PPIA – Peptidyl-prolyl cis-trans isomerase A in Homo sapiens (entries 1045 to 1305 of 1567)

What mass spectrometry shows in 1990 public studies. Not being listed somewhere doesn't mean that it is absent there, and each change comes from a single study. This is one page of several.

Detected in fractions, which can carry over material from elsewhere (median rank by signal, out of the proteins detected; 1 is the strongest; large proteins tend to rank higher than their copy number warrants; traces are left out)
trophectoderm stem cells, extracellular vesicles: #37 of 2300 (1 study)
HCT116 cells, cytoplasm: #42 of 3000 (2 studies, 10 to 75)
induced pluripotent stem cells, mitochondria-enriched membranes: #46 of 3300 (1 study)
OMM2.5 cells, extracellular vesicles: #32 of 1600 (1 study)
HepG2 cells, culture medium: #27 of 1100 (1 study)
HEK293 cells, culture medium: #41 of 2500 (1 study)
16HBE14o- cells, microvesicles (Homo sapiens with Mycobacteroides abscessus): #55 of 4500 (1 study)
brain, total lysate: #27 of 1100 (1 study)
neuroblastoma xenograft, plasma membrane: #54 of 4300 (1 study)
Jurkat cells, SMA-resistant membranes: #32 of 1500 (1 study)
substantia nigra, neuromelanin granules: #35 of 1800 (1 study)
colorectal cancer organoids, culture medium: #51 of 3700 (1 study)
bronchial epithelial cells, mucus: #53 of 4000 (1 study)
HS-5 cells, culture medium: #37 of 1900 (1 study)
virions (Zaire ebolavirus with Homo sapiens): #49 of 3300 (1 study)
C91/PL cells, virions (Homo sapiens with Human T-lymphotropic virus 1): #40 of 2100 (1 study)
WI-26 fibroblasts, culture medium: #39 of 2000 (1 study)
brain, extracellular matrix: #32 of 1200 (1 study)
retina, lysis buffer extract: #61 of 4400 (1 study)
glioma cells, extracellular vesicles: #29 of 980 (1 study)
A549 cells, culture medium: #50 of 2900 (2 studies, 32 to 67)
liver, RIPA-soluble fraction: #44 of 2200 (1 study)
KG-1a cells, SMA-resistant membranes: #48 of 2700 (1 study)
Kelly cells, plasma membrane: #54 of 3400 (1 study)
MIA PaCa-2 cells, soluble fraction: #42 of 2000 (1 study)
iPSC-derived astrocytes, culture medium: #53 of 3100 (1 study)
umbilical vein endothelial cells, mitochondria: #51 of 2900 (1 study)
primary hepatocytes, culture medium: #28 of 870 (1 study)
Jurkat cells, nucleus: #42 of 1900 (1 study)
T98G cells, culture medium: #21 of 450 (1 study)
cancer-associated myofibroblasts, culture medium: #32 of 1000 (1 study)
K562 cells, mitochondria insoluble fraction: #52 of 2700 (1 study)
lung cancer cell lines, culture medium: #65 of 4100 (1 study)
SK-N-AS cells, plasma membrane: #67 of 4400 (1 study)
OE21 cells, culture medium: #36 of 1200 (1 study)
HCT116 cells, membranes: #58 of 3100 (2 studies, 44 to 72)
MOLM-14 cells, extracellular vesicles: #56 of 2800 (1 study)
platelets, extracellular vesicles: #26 of 570 (2 studies, 19 to 32)
N/TERT keratinocytes, culture medium: #29 of 740 (1 study)
bone marrow, extracellular vesicles: #33 of 950 (1 study)
neutrophils, cytosol: #34 of 980 (2 studies, 29 to 39)
fibroblasts, virions (human cytomegalovirus with Homo sapiens): #22 of 400 (1 study)
bone marrow mesenchymal stem cells, culture medium: #30 of 760 (2 studies, 29 to 32)
Jurkat cells, extracellular vesicles: #72 of 4100 (2 studies, 50 to 94)
colorectal cancer cell lines, culture medium: #72 of 4100 (1 study)
PLB-985 cells, extracellular vesicles: #44 of 1500 (1 study)
MCF10A cells, extracellular vesicles: #37 of 1000 (3 studies, 27 to 47)
pancreatic stellate cells, culture medium: #53 of 2100 (1 study)
3D bone model, culture medium: #55 of 2300 (1 study)
OVCAR-8 cells, cell surface: #42 of 1300 (1 study)
umbilical cord mesenchymal stem cells, extracellular vesicles: #13 of 120 (1 study)
MHCCLM3 cells, extracellular vesicles: #45 of 1500 (1 study)
HPDE6-C7 cells, cell-derived extracellular matrix: #28 of 570 (1 study)
brain microvascular endothelial cells, extracellular vesicles: #46 of 1500 (3 studies, 37 to 98)
LAPC-4 cells, extracellular vesicles: #88 of 5600 (1 study)
PLB-985 cells, extracellular vesicles (Homo sapiens with Aspergillus fumigatus): #46 of 1500 (1 study)
adipose-derived mesenchymal stromal cells, culture medium: #73 of 3700 (2 studies, 41 to 100)
frontal cortex, high-speed pellet: #40 of 1100 (1 study)
neutrophils, neutrophil extracellular traps: #24 of 400 (2 studies, 16 to 33)
dental pulp stem cells, culture medium: #59 of 2300 (1 study)
pancreatic cancer cell lines, culture medium: #67 of 2900 (2 studies, 63 to 71)
A549 cells, cytosol: #18 of 210 (1 study)
virions (Human betaherpesvirus 5 with Homo sapiens): #60 of 2300 (2 studies, 57 to 62)
MDA-MB-231 cells, extracellular vesicles: #43 of 1200 (9 studies, middle half 36 to 54)
fetal cortex cerebroids, soluble ECM fraction: #66 of 2800 (1 study)
16HBE14o- cells, extracellular vesicles: #36 of 830 (1 study)
H69AR cells, membranes: #36 of 830 (1 study)
frontal cortex, sarkosyl-insoluble fraction: #48 of 1400 (2 studies, 15 to 81)
amniotic fluid, extracellular vesicles: #74 of 3400 (3 studies, 45 to 180)
placental mesenchymal stromal cells, extracellular vesicles: #38 of 880 (1 study)
HUVEC, extracellular matrix deposit: #53 of 1700 (1 study)
lung, insoluble fraction: #48 of 1400 (1 study)
MDA-MB-231 cells, culture medium: #58 of 2000 (3 studies, 18 to 120)
ARPE-19 cells, extracellular vesicles: #54 of 1700 (1 study)
BxPC-3 cells, extracellular vesicles (Homo sapiens with Rattus norvegicus): #41 of 960 (1 study)
BJ fibroblasts, protein aggregates: #51 of 1500 (1 study)
hippocampus, lysis buffer extract: #87 of 4300 (1 study)
cerebral cortex, synaptoneurosomes: #98 of 5400 (1 study)
HEK293 cells, extracellular vesicles: #37 of 770 (1 study)
myotubes, culture medium: #67 of 2500 (1 study)
retina, RIPA buffer extract: #91 of 4600 (1 study)
U937-derived macrophages, culture medium: #18 of 180 (1 study)
MHCC97L cells, culture medium: #45 of 1100 (1 study)
L363 cells, cell surface: #75 of 3000 (1 study)
HCT116 cells, nucleoli: #43 of 970 (1 study)
ASC52telo cells, extracellular vesicles: #86 of 3700 (1 study)
RL95-2 cells, extracellular vesicles: #55 of 1400 (1 study)
NALM-6 cells, SMA-resistant membranes: #35 of 580 (1 study)
JEG-3 cells, extracellular vesicles (Homo sapiens with Zika virus): #59 of 1600 (1 study)
NCCIT cells, membranes: #86 of 3400 (1 study)
H1975 cells, culture medium: #51 of 1200 (1 study)
brain, extracellular vesicles: #73 of 2400 (2 studies, 39 to 110)
spinal cord, synaptoneurosomes: #110 of 5500 (1 study)
HEK293F cells, sucrose cushion pellet: #67 of 2000 (1 study)
SupT1 cells, virions (Homo sapiens with Human immunodeficiency virus 1): #29 of 370 (1 study)
Huh7 cells, culture medium: #57 of 1400 (1 study)
HEK293F cells, nucleus: #110 of 5100 (1 study)
H2228 cells, culture medium: #56 of 1300 (1 study)
KM12L4a cells, culture medium: #83 of 2700 (1 study)
CD4+ T cells, extracellular vesicles: #51 of 1000 (1 study)
JEG-3 cells, extracellular vesicles: #65 of 1600 (1 study)
endometrial stromal cells, culture medium: #40 of 620 (1 study)
myeloma plasma cells, cell surface: #74 of 2000 (1 study)
bone marrow mesenchymal stromal cells, culture medium: #56 of 1100 (2 studies, 25 to 86)
HEK293T cells, extracellular vesicles: #82 of 2300 (4 studies, 52 to 89)
MDA-MB-231 cells, exosomes: #39 of 530 (1 study)
U2OS cells, microtubule-enriched residue: #91 of 2800 (1 study)
K562 cells, extracellular vesicles: #72 of 1700 (2 studies, 51 to 93)
HepaRG cells, culture medium: #28 of 260 (1 study)
PANC-1 cells, culture medium: #82 of 2000 (2 studies, 35 to 130)
stem cells from human exfoliated deciduous teeth, culture medium: #84 of 2100 (1 study)
HEK293T cells, mitochondria: #97 of 2800 (3 studies, 64 to 350)
granulosa cells, culture medium: #17 of 85 (1 study)
regulatory T cells, extracellular vesicles: #54 of 840 (1 study)
cerebral cortex, insoluble fraction: #66 of 1200 (1 study)
aorta, whole extract: #67 of 1200 (1 study)
breast cancer bone metastatic cells, Dact1 condensates: #63 of 1100 (1 study)
brain microvascular endothelial cells, extracellular vesicles (Homo sapiens with Escherichia coli): #67 of 1200 (1 study)
MM.1S cells, cell surface: #100 of 2900 (1 study)
MHCC97L cells, extracellular vesicles: #75 of 1500 (1 study)
HEK293 cells, nucleus: #69 of 1200 (1 study)
cerebral organoids, extracellular vesicles: #71 of 1300 (1 study)
angular gyrus, Sarkosyl-soluble fraction: #130 of 4000 (1 study)
HCT116 cells, extracellular vesicles: #52 of 630 (1 study)
engineered vascular tissue, soluble extract: #190 of 8100 (1 study)
H1650 cells, culture medium: #57 of 730 (1 study)
HUVEC, extracellular vesicles (Homo sapiens with Zika virus): #55 of 660 (1 study)
brain, sarkosyl-insoluble fraction: #110 of 2500 (1 study)
H1703 cells, culture medium: #71 of 1100 (1 study)
dermal fibroblasts, culture medium: #84 of 1500 (2 studies, 34 to 130)
LNCaP cells, extracellular vesicles: #140 of 3800 (1 study)
HL-60 cells, SMA-resistant membranes: #81 of 1400 (1 study)
kidney tubulointerstitium, extracellular matrix-enriched fraction: #86 of 1500 (1 study)
hTERT-RPE1 cells, culture medium: #51 of 540 (1 study)
RPE-1 cells, culture medium: #25 of 130 (1 study)
spinal cord, insoluble fraction: #58 of 690 (1 study)
natural killer cells, extracellular vesicles: #59 of 700 (1 study)
hBMSC-TERT cells, culture medium: #30 of 180 (1 study)
H522 cells, culture medium: #79 of 1300 (1 study)
mesenchymal stem cells, culture medium: #69 of 950 (1 study)
T cells, extracellular vesicles: #53 of 560 (1 study)
CD8+ T cells, extracellular vesicles: #54 of 580 (1 study)
HEK293T cells, microsomes: #180 of 6400 (1 study)
KU812 cells, RNA-binding proteome: #85 of 1400 (1 study)
HAP1 cells, mitochondria: #120 of 2700 (1 study)
skin, cellular extract: #90 of 1500 (1 study)
HEK293 cells, polysome fractions 9-10: #130 of 2900 (1 study)
HEK293 cells, mitochondria: #130 of 2900 (7 studies, 54 to 250)
MDA-MB-231 cells, cell surface: #50 of 450 (1 study)
PC-3 cells, extracellular vesicles: #75 of 1000 (3 studies, 28 to 110)
K562 cells, lysosomes: #140 of 3700 (1 study)
skin fibroblasts, extracellular vesicles: #54 of 520 (1 study)
cancer-associated fibroblasts, culture medium: #150 of 4100 (1 study)
HCC4011 cells, culture medium: #70 of 850 (1 study)
HBEC34-KT cells, culture medium: #89 of 1400 (1 study)
K562 cells, SMA-resistant membranes: #64 of 710 (1 study)
MDA-MB-231 cells, sheddome supernatant: #110 of 2100 (1 study)
salivary pellicle, pellicle: #51 of 450 (1 study)
SK-MEL-147 cells, extracellular vesicles: #54 of 500 (1 study)
K562 cells, mitochondria soluble fraction: #120 of 2200 (1 study)
gastric mucus, mucus: #77 of 970 (1 study)
mesenchymal stromal cells, extracellular vesicles: #120 of 2200 (1 study)
platelets, secretome: #110 of 1900 (1 study)
urine, extracellular vesicles: #84 of 1100 (11 studies, middle half 46 to 130)
AC16 cells, extracellular vesicles: #110 of 2000 (1 study)
RPE1 cells, chromatin: #170 of 4600 (1 study)
iPSC-derived cardiac fibroblast matrix, decellularized extracellular matrix: #190 of 5700 (1 study)
vascular smooth muscle cells, extracellular vesicles: #120 of 2300 (2 studies, 73 to 170)
HEK293T cells, FUS droplets: #130 of 2400 (1 study)
amniotic epithelial cells, culture medium: #78 of 890 (1 study)
musculoskeletal amyloidoma, Congo red-positive regions: #42 of 260 (1 study)
endothelial cell-pericyte junctions, cell-cell junctions: #66 of 630 (1 study)
MIHA cells, extracellular vesicles: #110 of 1800 (1 study)
AGS cells, extracellular vesicles (Homo sapiens with Helicobacter pylori): #100 of 1600 (1 study)
MOLM-13 cells, mitochondria: #120 of 2100 (1 study)
hippocampus, RIPA buffer extract: #170 of 4200 (1 study)
keratinocytes, culture medium: #100 of 1400 (2 studies, 53 to 150)
U251 cells, culture medium: #38 of 200 (1 study)
NCI-H358 tumoroids, extracellular matrix extract: #140 of 2500 (1 study)
HCA2 fibroblasts, cytosol: #47 of 300 (1 study)
trophectoderm stem cells, nanovesicles: #120 of 2100 (1 study)
stomach, ultrafiltrate fraction (<10 kDa): #56 of 410 (1 study)
intestinal organoids, culture medium: #27 of 92 (1 study)
Brodmann area 39 cortex, sarkosyl-insoluble fraction: #100 of 1200 (1 study)
cingulate gyrus, sarkosyl-insoluble fraction: #95 of 1100 (1 study)
MIA PaCa-2 cells, cell surface: #110 of 1300 (1 study)
MDA-MB-231 cells, nucleus: #200 of 4600 (1 study)
caudate nucleus, extracellular vesicles: #85 of 840 (1 study)
myoblasts, membranes: #160 of 3000 (1 study)
MRC-5 cells, membranes: #130 of 1800 (2 studies, 95 to 160)
glomerulus, cellular fraction: #140 of 2300 (1 study)
pancreatic cancer cell lines, nucleus: #160 of 2800 (1 study)
fibroblasts, culture medium: #68 of 510 (2 studies, 20 to 120)
brain white matter, myelin: #210 of 4600 (1 study)
hippocampus, extracellular vesicles: #90 of 870 (1 study)
prefrontal cortex, extracellular vesicles: #88 of 820 (1 study)
pancreatic cancer cell lines, cell surface: #180 of 3600 (1 study)
HEK293T cells, culture medium: #120 of 1600 (1 study)
amniotic mesenchymal stem cells, culture medium: #97 of 970 (1 study)
skin, amyloid fibril extract: #140 of 1900 (1 study)
glioblastoma cells, mitochondria-associated membranes: #270 of 7500 (1 study)
substantia nigra pars compacta, neuromelanin granules: #110 of 1200 (1 study)
HL-60 cells, nucleus: #130 of 1600 (2 studies, 28 to 230)
platelet releasate, secreted proteins: #42 of 170 (1 study)
keratinocytes, integrin adhesion complexes: #120 of 1500 (1 study)
SK-OV-3 cells, extracellular vesicles: #110 of 1200 (1 study)
AGS cells, extracellular vesicles: #120 of 1400 (1 study)
MDA-MB-231 cells, perchloric acid-soluble fraction: #76 of 540 (1 study)
aortic valve, extracellular vesicles: #98 of 900 (1 study)
U-87 MG cells, extracellular vesicles: #46 of 190 (1 study)
dermis, salt-extractable matrix: #85 of 640 (1 study)
dermal fibroblasts, microfibrils: #55 of 270 (1 study)
spinal microtissues, culture medium: #98 of 830 (1 study)
MT-2 cells, extracellular vesicles (Homo sapiens with human T-lymphotropic virus 1): #81 of 570 (1 study)
SW1573 cells, culture medium: #110 of 970 (1 study)
bronchoalveolar lavage fluid, depleted of abundant proteins: #120 of 1200 (2 studies, 31 to 200)
cardiac progenitor cells, extracellular vesicles: #110 of 960 (2 studies, 97 to 120)
SH-SY5Y cells, extracellular neuromelanin-like granules: #150 of 1900 (1 study)
SH-SY5Y cells, mitochondria: #190 of 3000 (1 study)
fetal cortex cerebroids, insoluble extracellular matrix fraction: #180 of 2500 (1 study)
U2OS cells, SDS-insoluble fraction: #110 of 1000 (1 study)
MCF7 cells, extracellular vesicles: #160 of 2000 (5 studies, 39 to 370)
primary NK cells, extracellular vesicles: #150 of 1700 (1 study)
liver, RIPA-insoluble fraction: #140 of 1600 (1 study)
iPSC-derived cardiomyocytes, culture medium: #140 of 1500 (1 study)
blood plasma, extracellular vesicles: #100 of 780 (12 studies, middle half 60 to 170)
activated naive B cells, organelles: #81 of 470 (1 study)
MIA PaCa-2 cells, membranes: #180 of 2300 (1 study)
AMO-1 cells, cell surface: #190 of 2600 (3 studies, 62 to 440)
dermal fibroblasts, extracellular matrix: #140 of 1400 (1 study)
H1299 cells, nuclear inclusions: #220 of 3300 (1 study)
aorta, heparin cation exchange peak: #160 of 1900 (1 study)
breast adipose tissue, extracellular vesicles: #180 of 2300 (1 study)
retina, extracellular vesicles: #140 of 1300 (1 study)
salivary pellicle, 3-min pellicle: #86 of 470 (1 study)
DiFi cells, supermeres: #130 of 1100 (2 studies, 120 to 140)
subventricular zone, extracellular matrix: #110 of 700 (1 study)
rhabdomyosarcoma cells, membranes: #270 of 4500 (1 study)
saliva, extracellular vesicles: #100 of 660 (3 studies, 45 to 150)
HPDE H6c7 cells, culture medium: #93 of 510 (1 study)
A3.01 cells, extracellular vesicles: #120 of 770 (1 study)
cerebral cortex, synaptosomes: #120 of 840 (1 study)
HCT116 cells, mitochondria: #180 of 1900 (2 studies, 140 to 230)
Huh7 cells, cytoplasm: #320 of 5700 (1 study)
REH cells, nucleus: #160 of 1400 (1 study)
IMR-90 cells, culture medium: #72 of 270 (1 study)
endothelial cells, soluble fraction: #100 of 530 (1 study)
aorta, anion exchange late peak: #150 of 1200 (1 study)
brain tumor, extracellular matrix: #81 of 340 (1 study)
HFFF-TERT fibroblasts, cell surface: #190 of 1900 (2 studies, 160 to 220)
PANC-1 cells, cell surface: #170 of 1400 (1 study)
blood vessel organoids, secretome: #100 of 510 (1 study)
MRC-5 cells, extracellular vesicles: #130 of 830 (1 study)
articular cartilage explants, culture medium: #96 of 460 (1 study)
glomerulus, extracellular matrix-enriched fraction: #150 of 1100 (1 study)
MCF7 cells, membrane and organelle fraction: #200 of 1800 (1 study)
appendix, lysosome-enriched fraction: #220 of 2100 (1 study)
BEAS-2B cells, nucleus: #280 of 3600 (1 study)
A549 cells, late endosomes (Homo sapiens with Influenza A virus): #400 of 7200 (1 study)
liver, microsomes: #290 of 3800 (1 study)
REH cells, cell surface: #220 of 2300 (1 study)